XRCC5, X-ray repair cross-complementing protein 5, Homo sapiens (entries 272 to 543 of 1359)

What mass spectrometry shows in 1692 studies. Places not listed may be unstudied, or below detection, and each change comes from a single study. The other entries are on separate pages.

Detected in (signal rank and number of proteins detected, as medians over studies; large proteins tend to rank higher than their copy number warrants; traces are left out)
* MFM223 and MDA-MB-231 cells	rank 160 of 6900 (1 study)
* induced regulatory T cells	rank 120 of 3500 (1 study)
* A549 cells	rank 150 of 6200 (33 studies, middle half 120 to 240)
* HEK293T cells	rank 130 of 4700 (50 studies, middle half 91 to 190)
* ARPE-19 cells	rank 160 of 6600 (2 studies, 130 to 190)
* ACHN cells	rank 120 of 3400 (1 study)
* MOLT-16 cells	rank 110 of 3400 (1 study)
* HMy2.C1R cells	rank 170 of 7700 (1 study)
* GSC456 glioblastoma stem cells	rank 160 of 7000 (1 study)
* endothelial colony forming cells	rank 180 of 8300 (1 study)
* HaCaT cells (Homo sapiens with Human alphaherpesvirus 1)	rank 150 of 5800 (1 study)
* SCaBER cells	rank 140 of 5400 (1 study)
* HSB-2 cells	rank 110 of 3300 (1 study)
* UM-UC-3 cells	rank 130 of 4100 (2 studies, 59 to 200)
* urothelial tumor cells	rank 120 of 3700 (1 study)
* stem cell-derived cerebral organoids	rank 150 of 5600 (1 study)
* cancer-associated fibroblasts	rank 160 of 6700 (2 studies, 150 to 170)
* KMS-34 cells	rank 140 of 4700 (1 study)
* QBI-293 cells	rank 170 of 7000 (1 study)
* neuroblastoma cells	rank 100 of 2700 (2 studies, 46 to 160)
* T47D cells	rank 130 of 4300 (8 studies, middle half 98 to 210)
* Mono-Mac-6 cells	rank 160 of 6000 (1 study)
* BxPC-3 cells	rank 120 of 3300 (3 studies, 120 to 150)
* H4 neuroglioma cells	rank 120 of 3500 (1 study)
* U2OS cells	rank 140 of 4800 (20 studies, middle half 92 to 160)
* synovial membrane	rank 170 of 7000 (1 study)
* P12-ICHIKAWA cells	rank 120 of 3300 (1 study)
* ES-2 cells	rank 140 of 4800 (1 study)
* ERα-CALUX cells	rank 140 of 4700 (1 study)
* pluripotent stem cell-derived neurons	rank 130 of 4100 (1 study)
* DKFZ-BT40 cells	rank 160 of 5600 (1 study)
* BT-549 cells	rank 160 of 5900 (4 studies, 110 to 450)
* SK-N-SH cells	rank 120 of 3300 (1 study)
* bone marrow stromal stem cells	rank 130 of 3700 (1 study)
* MV4-11 cells	rank 170 of 6300 (6 studies, 67 to 300)
* Huh7 cells	rank 170 of 6500 (14 studies, middle half 130 to 240)
* lung tumor	rank 140 of 4700 (5 studies, 93 to 360)
* ovarian carcinoma	rank 140 of 4400 (1 study)
* Patu-T cells	rank 110 of 2800 (1 study)
* HFE cells	rank 87 of 1700 (1 study)
* vertebra bone marrow	rank 160 of 5400 (1 study)
* NUGC cells	rank 100 of 2200 (1 study)
* iPSC-derived cortical neurons	rank 160 of 5500 (2 studies, 130 to 190)
* 1411H cells	rank 98 of 2100 (1 study)
* fibroblasts (Homo sapiens with Murine respirovirus)	rank 180 of 7300 (1 study)
* TIG-3 cells	rank 180 of 6700 (1 study)
* HEK293 cells	rank 160 of 5400 (53 studies, middle half 100 to 230)
* HPAC cells	rank 110 of 2400 (3 studies, 100 to 110)
* NCI-H2030 cells	rank 160 of 5600 (2 studies, 120 to 210)
* EGI-1 cells	rank 160 of 5800 (1 study)
* ovarian tumor	rank 190 of 7300 (3 studies, 120 to 370)
* patient-derived glioblastoma cells	rank 140 of 4100 (1 study)
* induced neurons	rank 170 of 5900 (5 studies, 120 to 210)
* ME-1 cells	rank 170 of 5800 (1 study)
* pleura	rank 160 of 5500 (1 study)
* BJ-5ta cells	rank 180 of 6400 (1 study)
* HT-1080 cells	rank 160 of 5000 (5 studies, 110 to 280)
* T24 cells	rank 150 of 4400 (4 studies, 43 to 360)
* valve interstitial cells	rank 190 of 7600 (1 study)
* HT-29 cells	rank 190 of 7100 (6 studies, 130 to 570)
* DU145 cells	rank 170 of 6200 (2 studies, 140 to 200)
* SEM cells	rank 200 of 8100 (1 study)
* internal thoracic artery endothelial cells	rank 120 of 3000 (1 study)
* brainstem organoids	rank 120 of 3000 (1 study)
* LP-1 cells	rank 200 of 8100 (1 study)
* pericytes (Homo sapiens with Human immunodeficiency virus 1 with Severe acute respiratory syndrome coronavirus 2)	rank 180 of 6500 (1 study)
* SK-HEP-1 cells	rank 140 of 3600 (1 study)
* hTERT RPE-1 cells	rank 190 of 7100 (3 studies, 130 to 270)
* SK-OV-3 cells	rank 150 of 4400 (4 studies, 110 to 400)
* LN-229 cells	rank 100 of 2000 (2 studies, 52 to 150)
* luminal progenitor cells	rank 170 of 5800 (1 study)
* A-498 cells	rank 170 of 5300 (2 studies, 150 to 180)
* Tig120 fibroblasts	rank 130 of 3500 (1 study)
* U251 cells	rank 170 of 5400 (3 studies, 120 to 280)
* pancreatic cancer cell lines	rank 140 of 3500 (1 study)
* colon organoids	rank 130 of 3300 (3 studies, 81 to 140)
* prostate cancer cells	rank 160 of 4500 (4 studies, 100 to 1200)
* SK-MEL-2 cells	rank 190 of 6600 (1 study)
* HD-MB03 cells	rank 150 of 4300 (2 studies, 120 to 190)
* adipose-derived stem cells	rank 130 of 3100 (1 study)
* craniopharyngioma	rank 140 of 3600 (1 study)
* MKN cells	rank 110 of 2200 (1 study)
* SK-N-BE(2)-C cells	rank 160 of 4700 (1 study)
* SK-N-SH cells (Homo sapiens with Japanese encephalitis virus)	rank 130 of 3200 (1 study)
* A2780 cells	rank 180 of 6100 (4 studies, 120 to 300)
* glioblastoma stem cells	rank 130 of 2900 (2 studies, 83 to 170)
* A1847 cells	rank 160 of 4400 (1 study)
* low-density neutrophils	rank 140 of 3200 (1 study)
* OE19 cells	rank 140 of 3200 (1 study)
* T-ALL cells	rank 160 of 4800 (2 studies, 120 to 210)
* NT2 cells	rank 190 of 6100 (2 studies, 180 to 190)
* NCH82 cells	rank 120 of 2600 (1 study)
* metastatic pancreatic ductal adenocarcinoma tumor	rank 200 of 7000 (1 study)
* JHOC-5 cells	rank 200 of 6900 (2 studies, 160 to 230)
* HPAF-II cells	rank 150 of 3800 (2 studies, 110 to 180)
* SCC61 cells	rank 140 of 3300 (1 study)
* iPSC-derived cardiomyocytes	rank 160 of 4600 (8 studies, middle half 130 to 280)
* PANC-1 cells	rank 150 of 3800 (10 studies, middle half 140 to 170)
* midbrain organoids	rank 160 of 4400 (2 studies, 110 to 210)
* iris	rank 130 of 2800 (1 study)
* SW1463 cells	rank 220 of 8600 (1 study)
* BT12 cells	rank 120 of 2400 (1 study)
* fibroblasts	rank 180 of 5700 (6 studies, 72 to 550)
* NCI-H660 cells	rank 240 of 9500 (1 study)
* dentate gyrus	rank 170 of 4900 (1 study)
* THP-1 macrophages	rank 160 of 4000 (10 studies, middle half 120 to 270)
* dermal microvascular endothelial cells	rank 200 of 6700 (2 studies, 120 to 280)
* MCF7 cells	rank 160 of 4100 (38 studies, middle half 110 to 210)
* colorectal cancer organoids	rank 170 of 4600 (4 studies, 62 to 350)
* hCMEC/D3 cells	rank 180 of 5500 (2 studies, 110 to 260)
* HFFF2 cells	rank 200 of 6700 (1 study)
* retina	rank 160 of 4100 (2 studies, 90 to 230)
* LS174T cells	rank 170 of 4700 (2 studies, 150 to 190)
* WM-266-4 cells	rank 120 of 2500 (1 study)
* MDA-MB-231 cells	rank 160 of 4100 (39 studies, middle half 110 to 220)
* BE(2)-C cells	rank 180 of 5400 (2 studies, 180 to 190)
* VL-17A cells	rank 200 of 6100 (1 study)
* bone marrow plasma cells	rank 180 of 4900 (2 studies, 110 to 240)
* hepatic progenitor cells	rank 140 of 3400 (1 study)
* cholangiocytes	rank 220 of 7500 (1 study)
* brain organoids (Homo sapiens with Oropouche virus)	rank 180 of 5200 (1 study)
* Huh7 cells (Homo sapiens with Dengue virus)	rank 110 of 1800 (1 study)
* iPSC-derived cardiomyocyte differentiation culture	rank 170 of 4400 (1 study)
* KM12L4a cells	rank 190 of 5600 (1 study)
* MIA PaCa-2 cells	rank 180 of 5100 (13 studies, middle half 130 to 200)
* dermal lymphatic endothelial cells	rank 170 of 4600 (1 study)
* podocytes	rank 130 of 2700 (2 studies, 100 to 160)
* C3A cells	rank 150 of 3400 (1 study)
* SK-N-SH cells (Homo sapiens with West Nile virus)	rank 140 of 3200 (1 study)
* NCI-H292 cells	rank 120 of 2000 (1 study)
* C1R cells	rank 120 of 2200 (1 study)
* mobilized peripheral blood CD34+ cells	rank 240 of 8300 (1 study)
* pericytes (Homo sapiens with Severe acute respiratory syndrome coronavirus 2)	rank 210 of 6500 (1 study)
* SU-DIPGXIII cells	rank 130 of 2600 (1 study)
* air-liquid interface bronchial epithelial cultures (Homo sapiens with Rhinovirus C)	rank 110 of 1900 (1 study)
* trophectoderm stem cells	rank 140 of 3000 (1 study)
* H1299 cells	rank 220 of 7300 (3 studies, 96 to 380)
* Burkitt lymphoma tumor	rank 180 of 4900 (1 study)
* kidney endothelial cells	rank 240 of 8500 (1 study)
* astrocytes (Homo sapiens with Human immunodeficiency virus 1 with Severe acute respiratory syndrome coronavirus 2)	rank 200 of 5600 (1 study)
* LPS141 cells	rank 210 of 6600 (1 study)
* activated CD4+ T cells	rank 160 of 3400 (1 study)
* RPTEC/TERT1 cells	rank 150 of 3300 (2 studies, 100 to 200)
* lung endothelial cells	rank 240 of 8500 (1 study)
* skin-derived mast cells	rank 170 of 4100 (1 study)
* HCC827 cells	rank 180 of 4500 (2 studies, 96 to 260)
* Huh1 cells	rank 200 of 5900 (2 studies, 76 to 330)
* NCI-H1650 cells	rank 160 of 3300 (1 study)
* trophoblast stem cells	rank 190 of 5200 (2 studies, 170 to 220)
* HBLAK cells	rank 130 of 2400 (1 study)
* melanoma	rank 230 of 7300 (3 studies, 69 to 500)
* OVCAR-8 cells	rank 210 of 6000 (3 studies, 82 to 270)
* hepatocyte-like cells	rank 150 of 3300 (1 study)
* aortic endothelial cells	rank 210 of 6100 (2 studies, 200 to 220)
* cardiac endothelial cells	rank 250 of 8400 (1 study)
* CaOV3 cells	rank 190 of 5000 (1 study)
* brain microvascular endothelial cells	rank 190 of 4900 (5 studies, 160 to 290)
* decidua	rank 120 of 1900 (1 study)
* epithelial cells	rank 140 of 2900 (1 study)
* PC-3 cells	rank 210 of 5800 (10 studies, middle half 140 to 280)
* skin tumor	rank 160 of 3500 (2 studies, 140 to 190)
* Kasumi-1 cells	rank 180 of 4500 (3 studies, 150 to 270)
* PNT1A cells	rank 200 of 5300 (1 study)
* BT40 cells	rank 190 of 4600 (1 study)
* K562 cells	rank 210 of 5900 (24 studies, middle half 150 to 320)
* AML cells	rank 210 of 5800 (4 studies, 68 to 330)
* LN-18 cells	rank 130 of 2300 (1 study)
* iPSC-derived endothelial cells	rank 230 of 6700 (1 study)
* Huh7 cells (Homo sapiens with Zika virus)	rank 120 of 1800 (1 study)
* THP-1 cells (Homo sapiens with Mycobacterium marinum)	rank 160 of 3100 (1 study)
* liver endothelial cells	rank 260 of 8400 (1 study)
* KM12C cells	rank 230 of 6800 (1 study)
* bone marrow mesenchymal stem cells	rank 180 of 4000 (3 studies, 110 to 680)
* CFPAC-1 cells	rank 130 of 2200 (2 studies, 110 to 150)
* Huh7 cells (Homo sapiens with Severe acute respiratory syndrome coronavirus 2)	rank 220 of 5900 (2 studies, 61 to 380)
* CHME3 cells	rank 180 of 3800 (1 study)
* iPSC-derived cardioids	rank 190 of 4600 (1 study)
* A375R cells	rank 220 of 5600 (1 study)
* Hs 766T cells	rank 140 of 2400 (2 studies)
* LGG275 astrocytoma cells	rank 210 of 5300 (1 study)
* testis	rank 180 of 3900 (2 studies, 140 to 210)
* NIH:OVCAR-3 cells	rank 200 of 4900 (1 study)
* HBEC3-KT cells	rank 200 of 4600 (1 study)
* SUP-T1 cells	rank 150 of 2700 (2 studies, 89 to 210)
* LM3 cells	rank 210 of 5300 (1 study)
* MOLM-13 cells	rank 200 of 4800 (4 studies, 82 to 270)
* Capan-2 cells	rank 140 of 2400 (3 studies, 120 to 170)
* cortical neurons	rank 140 of 2200 (1 study)
* MNT-1 cells	rank 220 of 5800 (2 studies, 140 to 310)
* A549-ACE2 cells (Homo sapiens with Severe acute respiratory syndrome-related coronavirus)	rank 220 of 5700 (1 study)
* imBMEP-A cells	rank 180 of 3500 (1 study)
* A549-ACE2 cells	rank 220 of 5700 (3 studies, 68 to 250)
* A549-ACE2 cells (Homo sapiens with Severe acute respiratory syndrome coronavirus 2)	rank 220 of 5700 (3 studies, 74 to 270)
* iPSC-derived dopaminergic neurons	rank 280 of 8800 (1 study)
* organotypic epidermis	rank 240 of 6700 (1 study)
* SH-SY5Y cells	rank 250 of 7100 (16 studies, middle half 180 to 350)
* NCI-H1975 cells	rank 220 of 5500 (2 studies, 100 to 350)
* SK-MEL-147 cells	rank 270 of 8000 (1 study)
* pancreatic tumor	rank 220 of 5100 (4 studies, 180 to 270)
* Caki-2 cells	rank 140 of 2100 (2 studies)
* dental pulp stem cells	rank 210 of 4400 (1 study)
* OVCAR-3 cells	rank 270 of 7300 (3 studies, 220 to 380)
* leukemic stem/progenitor cells	rank 280 of 7800 (1 study)
* choroid plexus organoids	rank 250 of 6300 (1 study)
* OV81.2 cells	rank 270 of 7200 (1 study)
* hematopoietic stem cells	rank 180 of 3500 (1 study)
* pancreatic cancer cells	rank 250 of 6300 (3 studies, 200 to 380)
* exocrine pancreas	rank 240 of 5800 (2 studies, 160 to 330)
* NLF cells	rank 190 of 3600 (1 study)
* astrocytes (Homo sapiens with Severe acute respiratory syndrome coronavirus 2)	rank 240 of 5600 (1 study)
* ECRF24 cells	rank 180 of 3300 (1 study)
* Caco-2 cells	rank 220 of 4500 (7 studies, 58 to 250)
* colon cancer cells	rank 250 of 6100 (1 study)
* 786-O cells	rank 130 of 1600 (3 studies, 45 to 220)
* NBL-S cells	rank 200 of 3900 (1 study)
* A549 cells (Homo sapiens with Severe acute respiratory syndrome coronavirus 2)	rank 210 of 4100 (4 studies, 170 to 420)
* A431/CCKBR cells	rank 200 of 3500 (1 study)
* RT-112 cells	rank 170 of 2600 (2 studies, 49 to 290)
* proximal tubular epithelial cells	rank 260 of 6400 (1 study)
* MUTZ-3 cells	rank 220 of 4200 (1 study)
* T cells	rank 200 of 3700 (7 studies, 75 to 290)
* RERF-LC-KJ cells	rank 190 of 3300 (1 study)
* breast cell lines	rank 160 of 2300 (1 study)
* Caki-1 cells	rank 160 of 2200 (3 studies, 74 to 200)
* pancreatic tumor epithelium	rank 190 of 3200 (1 study)
* IMR-32 cells	rank 190 of 3200 (1 study)
* C-33 A cells	rank 130 of 1400 (1 study)
* lung microvascular endothelial cells	rank 230 of 4600 (1 study)
* hepatic stellate cells	rank 280 of 6400 (1 study)
* HepaRG cells	rank 160 of 2200 (3 studies, 150 to 310)
* H1975 cells	rank 190 of 3000 (1 study)
* KM12SM cells	rank 280 of 6700 (1 study)
* transplanted colon organoids	rank 240 of 4700 (1 study)
* BLM cells	rank 300 of 7700 (1 study)
* naive B cells	rank 200 of 3300 (2 studies, 63 to 340)
* iPSC-derived microglia	rank 240 of 4800 (4 studies, 120 to 810)
* H1944 cells	rank 180 of 2700 (1 study)
* MRC-5 cells (Homo sapiens with Simian adenovirus Y25 with Severe acute respiratory syndrome coronavirus 2)	rank 270 of 5900 (1 study)
* NCI-H23 cells	rank 260 of 5400 (2 studies)
* 143B cells	rank 240 of 4500 (1 study)
* U-87 MG cells	rank 250 of 5200 (4 studies, 170 to 290)
* astrocytes	rank 220 of 4000 (3 studies, 140 to 280)
* bone marrow-derived mesenchymal stromal cells	rank 91 of 650 (1 study)
* spleen	rank 200 of 3200 (1 study)
* iPSC-derived skeletal muscle cells	rank 120 of 1200 (1 study)
* N/TERT-1 keratinocytes	rank 300 of 6900 (1 study)
* LS1034 cells	rank 320 of 7900 (1 study)
* bone marrow mesenchymal progenitor cells	rank 210 of 3500 (1 study)
* KURAMOCHI cells	rank 260 of 5100 (1 study)
* MEG-01 cells	rank 310 of 7300 (2 studies, 230 to 380)
* colon mucosa	rank 220 of 3700 (4 studies, 150 to 270)
* kidney organoids	rank 230 of 3800 (2 studies, 160 to 290)
* HSC-6 cells	rank 210 of 3200 (1 study)
* JSQ-3 cells	rank 210 of 3300 (1 study)
* CHLA-266 cells	rank 190 of 2700 (1 study)
* SUIT-2 cells	rank 180 of 2300 (2 studies, 140 to 210)
* paraganglioma	rank 220 of 3500 (1 study)
* honeycomb cyst airway	rank 220 of 3500 (1 study)
* IMR-90 cells	rank 320 of 7500 (1 study)
* Expi293F cells	rank 220 of 3400 (1 study)
* pancreatic islets	rank 260 of 4700 (3 studies, 170 to 300)
* H1688 cells	rank 170 of 2200 (1 study)
* pancreatic β-like cell spheroids	rank 180 of 2400 (1 study)
* limbal epithelial stem cells	rank 240 of 4100 (1 study)
* prostate	rank 190 of 2500 (3 studies, 190 to 1300)
* liver metastasis	rank 320 of 7000 (1 study)
* umbilical vein endothelial cells	rank 240 of 4100 (6 studies, 120 to 300)
* OCI cells	rank 200 of 2900 (1 study)
* HK-2 cells (Homo sapiens with Severe acute respiratory syndrome coronavirus 2)	rank 250 of 4300 (1 study)
* tumor-associated macrophages	rank 260 of 4700 (2 studies, 230 to 290)
* Huh7 xenograft tumor (Homo sapiens with Mus musculus)	rank 250 of 4400 (1 study)
* SK-MEL-239 cells	rank 260 of 4700 (1 study)